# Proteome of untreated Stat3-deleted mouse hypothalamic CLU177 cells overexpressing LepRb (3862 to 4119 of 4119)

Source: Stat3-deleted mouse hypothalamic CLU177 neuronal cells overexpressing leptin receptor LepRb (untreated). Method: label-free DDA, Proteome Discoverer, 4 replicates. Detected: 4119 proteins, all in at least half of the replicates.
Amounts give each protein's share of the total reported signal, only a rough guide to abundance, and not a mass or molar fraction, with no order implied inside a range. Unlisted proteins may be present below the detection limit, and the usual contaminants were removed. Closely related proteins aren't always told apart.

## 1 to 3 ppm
Abcb10 (ATP-binding cassette sub-family B member 10, mitochondrial); Abhd17b (Alpha/beta hydrolase domain-containing protein 17B); Abitram (Protein Abitram); Abraxas2 (BRISC complex subunit Abraxas 2); Acot1 (Acyl-coenzyme A thioesterase 1); Acox1 (Peroxisomal acyl-coenzyme A oxidase 1); Acsl1 (Long-chain-fatty-acid--CoA ligase 1); Afg3l1 (Mitochondrial inner membrane m-AAA protease component AFG3L1); Agpat3 (1-acyl-sn-glycerol-3-phosphate acyltransferase gamma); Akap8l (A-kinase anchor protein 8-like); Alg10b (Dol-P-Glc:Glc(2)Man(9)GlcNAc(2)-PP-Dol alpha-1,2-glucosyltransferase); Apaf1 (Apoptotic protease-activating factor 1); Arhgap12 (Rho GTPase-activating protein 12); Arhgdib (Rho GDP-dissociation inhibitor 2); Arhgef12 (Rho guanine nucleotide exchange factor 12); Arhgef5 (Rho guanine nucleotide exchange factor 5); Arih2 (E3 ubiquitin-protein ligase ARIH2); Armcx2 (Armadillo repeat-containing X-linked protein 2); Armh3 (Armadillo-like helical domain-containing protein 3); Arsa (Arylsulfatase A); Atf1 (Cyclic AMP-dependent transcription factor ATF-1).
Bloc1s4 (Biogenesis of lysosome-related organelles complex 1 subunit 4); Bloc1s6 (Biogenesis of lysosome-related organelles complex 1 subunit 6); Bsdc1 (BSD domain-containing protein 1); Casp2 (Caspase-2); Ccnl1 (Cyclin-L1); Ccz1 (Vacuolar fusion protein CCZ1 homolog); Cdan1 (Codanin-1); Cep170b (Centrosomal protein of 170 kDa protein B); Cep41 (Centrosomal protein of 41 kDa); Cep43 (Centrosomal protein 43); Cfap36 (Cilia- and flagella-associated protein 36); Ciao2a (Cytosolic iron-sulfur assembly component 2A); Cnot8 (CCR4-NOT transcription complex subunit 8); Cog4 (Conserved oligomeric Golgi complex subunit 4); Col2a1 (Collagen alpha-1(II) chain); Cox15 (Heme A synthase COX15); Cox5a (Cytochrome c oxidase subunit 5A, mitochondrial); Crcp (DNA-directed RNA polymerase III subunit RPC9); Csnk1d (Casein kinase I isoform delta); Cwc25 (Pre-mRNA-splicing factor CWC25 homolog); Cyth1 (Cytohesin-1).
Cyth3 (Cytohesin-3); Dcaf1 (DDB1- and CUL4-associated factor 1); Dctn6 (Dynactin subunit 6); Dctpp1 (dCTP pyrophosphatase 1); Dis3l (DIS3-like exonuclease 1); Dlg3 (Disks large homolog 3); Dnajb2 (DnaJ homolog subfamily B member 2); Dpp7 (Dipeptidyl peptidase 2); Eef1akmt4 (EEF1A lysine methyltransferase 4); Efr3a (Protein EFR3 homolog A); Ehbp1 (EH domain-binding protein 1); Endod1 (Endonuclease domain-containing 1 protein); Eya3 (Protein phosphatase EYA3); Fads3 (Fatty acid desaturase 3); Fam118b (Protein FAM118B); Fanci (Fanconi anemia group I protein homolog); Fbn1 (Fibrillin-1); Fbxo2 (F-box only protein 2); Fbxo38 (F-box only protein 38); Fcsk (L-fucose kinase); Fmnl3 (Formin-like protein 3).
Foxp1 (Forkhead box protein P1); Frmd4a (FERM domain-containing protein 4A); Gabarapl1 (Gamma-aminobutyric acid receptor-associated protein-like 1); Gbp1 (Guanylate-binding protein 1); Gja1 (Gap junction alpha-1 protein); Gna13 (Guanine nucleotide-binding protein subunit alpha-13); Gnai1 (Guanine nucleotide-binding protein G(i) subunit alpha-1); Gpat4 (Glycerol-3-phosphate acyltransferase 4); Grk6 (G protein-coupled receptor kinase 6); Gtpbp10 (GTP-binding protein 10); Gys1 (Glycogen [starch] synthase, muscle); Haus3 (HAUS augmin-like complex subunit 3); Haus4 (HAUS augmin-like complex subunit 4); Hdac3 (Histone deacetylase 3); Heatr5a (HEAT repeat-containing protein 5A); Hebp1 (Heme-binding protein 1); Hectd3 (E3 ubiquitin-protein ligase HECTD3); Hexb (Beta-hexosaminidase subunit beta); Hsbp1 (Heat shock factor-binding protein 1); Hsdl2 (Hydroxysteroid dehydrogenase-like protein 2); Htra1 (Serine protease HTRA1).
Ifi204 (Interferon-activable protein 204); Iqsec1 (IQ motif and SEC7 domain-containing protein 1); Itch (E3 ubiquitin-protein ligase Itchy); Itm2b (Integral membrane protein 2B); Jpt1 (Jupiter microtubule associated homolog 1); Keap1 (Kelch-like ECH-associated protein 1); Khdc4 (KH homology domain-containing protein 4); Kif3b (Kinesin-like protein KIF3B); Kifap3 (Kinesin-associated protein 3); Knop1 (Lysine-rich nucleolar protein 1); Lancl3 (LanC-like protein 3); Lclat1 (Lysocardiolipin acyltransferase 1); Lgalsl (Galectin-related protein); Lonp2 (Lon protease homolog 2, peroxisomal); Lrrc8a (Volume-regulated anion channel subunit LRRC8A); Lsm8 (U6 snRNA-associated Sm-like protein LSm8); Magi3 (Membrane-associated guanylate kinase, WW and PDZ domain-containing protein 3); Map2k7 (Dual specificity mitogen-activated protein kinase kinase 7); Mcam (Cell surface glycoprotein MUC18); Med17 (Mediator of RNA polymerase II transcription subunit 17); Mettl2 (tRNA N(3)-cytidine methyltransferase METTL2).
Mllt3 (Protein AF-9); Mocs3 (Adenylyltransferase and sulfurtransferase MOCS3); Mpdz (Multiple PDZ domain protein); Mrpl44 (Large ribosomal subunit protein mL44); Mrtfa (Myocardin-related transcription factor A); Naa11 (N-alpha-acetyltransferase 11); Nat2 (Arylamine N-acetyltransferase 2); Nckipsd (NCK-interacting protein with SH3 domain); Ndufaf1 (Complex I intermediate-associated protein 30, mitochondrial); Nepro (Nucleolus and neural progenitor protein); Nudcd2 (NudC domain-containing protein 2); Nudt12 (NAD-capped RNA hydrolase NUDT12); Odc1 (Ornithine decarboxylase); Orc2 (Origin recognition complex subunit 2); Orc5 (Origin recognition complex subunit 5); Osbpl1a (Oxysterol-binding protein-related protein 1); Pak4 (Serine/threonine-protein kinase PAK 4); Pdgfra (Platelet-derived growth factor receptor alpha); Pex19 (Peroxisomal biogenesis factor 19); Pgpep1 (Pyroglutamyl-peptidase 1); Pgs1 (CDP-diacylglycerol--glycerol-3-phosphate 3-phosphatidyltransferase, mitochondrial).
Pik3c2a (Phosphatidylinositol 4-phosphate 3-kinase C2 domain-containing subunit alpha); Pik3c3 (Phosphatidylinositol 3-kinase catalytic subunit type 3); Pkd2 (Polycystin-2); Plcd1 (1-phosphatidylinositol 4,5-bisphosphate phosphodiesterase delta-1); Pnpla6 (Patatin-like phospholipase domain-containing protein 6); Polr3f (DNA-directed RNA polymerase III subunit RPC6); Prcp (Lysosomal Pro-X carboxypeptidase); Prkacb (cAMP-dependent protein kinase catalytic subunit beta); Psen1 (Presenilin-1); Ptbp2 (Polypyrimidine tract-binding protein 2); Ptgr1 (Prostaglandin reductase 1); Ptgr3 (Prostaglandin reductase-3); Ptpn21 (Tyrosine-protein phosphatase non-receptor type 21); Q8C3W1 (Uncharacterized protein C1orf198 homolog); Q922M7 (Ashwin); Qrsl1 (Glutamyl-tRNA(Gln) amidotransferase subunit A, mitochondrial); Rab32 (Ras-related protein Rab-32); Rabac1 (Prenylated Rab acceptor protein 1); Raf1 (RAF proto-oncogene serine/threonine-protein kinase); Rars2 (Probable arginine--tRNA ligase, mitochondrial); Rcn1 (Reticulocalbin-1).
Retreg1 (Reticulophagy regulator 1); Rida (2-iminobutanoate/2-iminopropanoate deaminase); Riok2 (Serine/threonine-protein kinase RIO2); Rmnd5a (E3 ubiquitin-protein ligase RMND5A); Rpp38 (Ribonuclease P protein subunit p38); Rptor (Regulatory-associated protein of mTOR); Rrn3 (RNA polymerase I-specific transcription initiation factor RRN3); Samd4b (Protein Smaug homolog 2); Scaf4 (SR-related and CTD-associated factor 4); Sec16a (Protein transport protein Sec16A); Sh3bp4 (SH3 domain-binding protein 4); Sh3d19 (SH3 domain-containing protein 19); Slc12a9 (Solute carrier family 12 member 9); Slc44a2 (Choline transporter-like protein 2); Smg6 (Telomerase-binding protein EST1A); Smg7 (Nonsense-mediated mRNA decay factor SMG7); Snap47 (Synaptosomal-associated protein 47); Snapin (SNARE-associated protein Snapin); Sorbs1 (Sorbin and SH3 domain-containing protein 1); Sqor (Sulfide:quinone oxidoreductase, mitochondrial); Stk10 (Serine/threonine-protein kinase 10).
Stk25 (Serine/threonine-protein kinase 25); Stx16 (Syntaxin-16); Stx18 (Syntaxin-18); Syne2 (Nesprin-2); Taf6 (Transcription initiation factor TFIID subunit 6); Tars3 (Threonine--tRNA ligase 2, cytoplasmic); Tbc1d5 (TBC1 domain family member 5); Tbce (Tubulin-specific chaperone E); Tead1 (Transcriptional enhancer factor TEF-1); Tead3 (Transcriptional enhancer factor TEF-5); Telo2 (Telomere length regulation protein TEL2 homolog); Tfeb (Transcription factor EB); Tmem120a (Transmembrane protein 120A); Tnfaip2 (Tumor necrosis factor alpha-induced protein 2); Top3b (DNA topoisomerase 3-beta-1); Tprg1l (Tumor protein p63-regulated gene 1-like protein); Trim16 (Tripartite motif-containing protein 16); Trit1 (tRNA dimethylallyltransferase); Tsc22d4 (TSC22 domain family protein 4); Tssc4 (U5 small nuclear ribonucleoprotein TSSC4); Tubb1 (Tubulin beta-1 chain).
Ube2d1 (Ubiquitin-conjugating enzyme E2 D1); Ufsp2 (Ufm1-specific protease 2); Usp25 (Ubiquitin carboxyl-terminal hydrolase 25); Vamp2 (Vesicle-associated membrane protein 2); Vps37c (Vacuolar protein sorting-associated protein 37C); Vrk2 (Serine/threonine-protein kinase VRK2); Wdr45b (WD repeat domain phosphoinositide-interacting protein 3); Wls (Protein wntless homolog); Xpo6 (Exportin-6); Xrn1 (5'-3' exoribonuclease 1); Ythdc2 (3'-5' RNA helicase YTHDC2).

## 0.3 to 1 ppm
Abi2 (Abl interactor 2); Akt2 (RAC-beta serine/threonine-protein kinase); Aktip (AKT-interacting protein); Aldh1a1 (Aldehyde dehydrogenase 1A1); Aldh6a1 (Methylmalonate-semialdehyde/malonate-semialdehyde dehydrogenase [acylating], mitochondrial); Amfr (E3 ubiquitin-protein ligase AMFR); Arl6ip1 (ADP-ribosylation factor-like protein 6-interacting protein 1); Ass1 (Argininosuccinate synthase); Braf (Serine/threonine-protein kinase B-raf); Brdt (Bromodomain testis-specific protein); Cab39l (Calcium-binding protein 39-like); Cand2 (Cullin-associated NEDD8-dissociated protein 2); Casp7 (Caspase-7); Cdc27 (Cell division cycle protein 27 homolog); Cdc42se2 (CDC42 small effector protein 2); Cers6 (Ceramide synthase 6); Dtnb (Dystrobrevin beta); Dvl3 (Segment polarity protein dishevelled homolog DVL-3); Fignl1 (Fidgetin-like protein 1); Galnt1 (Polypeptide N-acetylgalactosaminyltransferase 1); Golga7 (Golgin subfamily A member 7); Grpel2 (GrpE protein homolog 2, mitochondrial).
Higd1a (HIG1 domain family member 1A, mitochondrial); Ivns1abp (Influenza virus NS1A-binding protein homolog); Kdm5c (Lysine-specific demethylase 5C); Kif3a (Kinesin-like protein KIF3A); Lrrc1 (Leucine-rich repeat-containing protein 1); Mccc2 (Methylcrotonoyl-CoA carboxylase beta chain, mitochondrial); Mcm3ap (Germinal-center associated nuclear protein); Mrpl52 (Large ribosomal subunit protein mL52); Mzt2 (Mitotic-spindle organizing protein 2); Nabp2 (SOSS complex subunit B1); Papolg (Poly(A) polymerase gamma); Pcnt (Pericentrin); Polr2d (DNA-directed RNA polymerase II subunit RPB4); Polr3h (DNA-directed RNA polymerase III subunit RPC8); Postn (Periostin); Ptp4a1 (Protein tyrosine phosphatase type IVA 1); Pus10 (tRNA pseudouridine synthase Pus10); Rcc1l (RCC1-like G exchanging factor-like protein); Rhob (Rho-related GTP-binding protein RhoB); Sbf1 (Myotubularin-related protein 5); Serpinb8 (Serpin B8); Slc7a6 (Y+L amino acid transporter 2).
Smg8 (Nonsense-mediated mRNA decay factor SMG8); Sox9 (Transcription factor SOX-9); Stim2 (Stromal interaction molecule 2); Stk38l (Serine/threonine-protein kinase 38-like); Stom (Stomatin); Tamm41 (Phosphatidate cytidylyltransferase, mitochondrial); Tbc1d23 (TBC1 domain family member 23); Terf2 (Telomeric repeat-binding factor 2); Vps4a (Vacuolar protein sorting-associated protein 4A); Wars2 (Tryptophan--tRNA ligase, mitochondrial); Wwp2 (NEDD4-like E3 ubiquitin-protein ligase WWP2); Zbtb20 (Zinc finger and BTB domain-containing protein 20); Znfx1 (NFX1-type zinc finger-containing protein 1); Zswim8 (Zinc finger SWIM domain-containing protein 8).